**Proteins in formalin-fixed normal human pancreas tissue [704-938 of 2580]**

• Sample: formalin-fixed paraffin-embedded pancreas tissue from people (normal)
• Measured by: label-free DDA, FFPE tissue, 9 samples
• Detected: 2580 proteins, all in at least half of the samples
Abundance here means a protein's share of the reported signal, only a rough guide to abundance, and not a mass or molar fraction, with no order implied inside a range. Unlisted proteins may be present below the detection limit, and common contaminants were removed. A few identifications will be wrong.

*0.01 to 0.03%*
• ABCE1
• ACTR1B
• AGRN
• AIMP1
• AK3
• AKR1C3
• ALDH3A2
• ANXA7
• AP1G1
• AP2A1
• AP2A2
• AP3B1
• AP3D1
• ARFGAP3
• ARPC3
• ARPC4
• ASNS
• ATL3
• ATP1B1
• ATP5F1D
• ATP6V1B2
• B2R5B6 Histone H2A
• BCKDHA
• BGN
• BTF3L4
• C11orf54
• C1QBP
• CARS1
• CDC42
• CDH1
• CHDH
• CMA1
• CMBL
• COL14A1
• COL1A1
• COL1A2
• COL4A1
• COL4A2
• CORO1B
• CPA3
• CPNE3
• CTH
• CTSG
• CTTN
• CUZD1
• CYB5R1
• CYFIP1
• DAD1
• DCTN2
• DCXR
• DHX15
• DLAT
• DNAJC3
• DNPEP
• DNPH1
• DPM1
• DPP7
• DYNLL1
• ECI2
• EFHD2
• EFTUD2
• EHD2
• EHD4
• EIF2S2
• EIF3D
• EIF3I
• EIF4B
• EIF5
• EIF5B
• EMILIN1
• EML2
• ENPP1
• ERLIN2
• ERO1B
• ESD
• ESYT1
• ETFDH
• FAM120A
• FKBP1A
• FKBP4
• FTL
• GART
• GBE1
• GMDS
• GMPPA
• GNAS
• GNMT
• GPX1
• GSPT1/GSPT2
• GSTK1
• GSTT1
• HDHD3
• HEBP1
• HEL-S-95n
• HIBADH
• HK1
• HM13
• HMGCS2
• HNRNPF
• HNRNPUL2
• HUWE1
• IFITM3
• IPO5
• ISOC2
• KHDRBS1
• LAMA5
• LAMB1
• LARP1
• LCP1
• LGALS2
• LGALS3
• LGALS4
• LMF2
• LRBA
• MACROH2A2
• MAOB
• MAPK1
• MARCKS
• MPST
• MTCH2
• MYDGF
• NACA
• NAGK
• NAP1L4
• NAPA
• NDUFS3
• NID2
• NSFL1C
• NUTF2
• OSBP
• OSTC
• OTUB1
• PAICS
• PCBD1
• PCCB
• PDLIM5
• PDXDC1
• PGLS
• PGM2
• PLS3
• PMM2
• PNP
• PPA2
• PPP1R7
• PRPF19
• PRPS1
• PSAP
• PSMA2
• PSMA3
• PSMB2
• PSMB4
• PSMB6
• PSMB7
• PSMC1
• PSMC2
• PSMC4
• PSMC5
• PSMC6
• PSMD1
• PSMD11
• PSMD13
• PSMD3
• PSMD5
• PSMD6
• PTGFRN
• Q86U75
• QDPR
• RAB10
• RAB1B/RAB1C
• RAB3D
• RAD23B
• RAP1B/RAP1BL
• RBM14
• REEP5
• RNASE1
• RPL28
• RPL36AL
• RPL37A
• RPL39P5/RPL39
• RPS27
• RTN4
• RTRAF
• RUVBL2
• SCLY
• SEPTIN11
• SEPTIN7
• SERPINA3
• SERPINC1
• SF3B2
• SF3B3
• SLC25A1
• SLC25A11
• SLC25A13
• SLC25A22
• SLC25A6
• SLC4A1
• SLC4A4
• SNRPD1
• SOD3
• SPCS1
• SRI
• SRM
• SRSF1
• SRSF2
• SRSF7
• SUCLA2
• TBCA
• TFG
• TGFBI
• TICAM2/TMED7
• TKFC
• TM9SF2
• TMED2
• TMEM205
• TMPO
• TMSB4X
• TNPO1
• TPD52
• TPD52L2
• TPM4
• TPP1
• TPT1
• TRAM1
• TRIM25
• TSN
• TUBA1A/TUBA3D/TUBA3C/…
• TUBB8
• UBA5
• UQCRFS1/UQCRFS1P1
• UQCRH
• USP5
• VTN
• XPO1
• YBX3
• YWHAH